Title: Cavia porcellus Uncharacterized protein (ITIH1) [H0UTK8]

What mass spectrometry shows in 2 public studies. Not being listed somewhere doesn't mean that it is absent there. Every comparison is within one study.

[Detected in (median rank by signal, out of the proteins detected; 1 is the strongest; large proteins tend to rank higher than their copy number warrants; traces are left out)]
- choroid: rank 540 of 6700 (1 study)
- sclera: rank 620 of 6100 (1 study)
- cochlea: rank 380 of 1300 (1 study)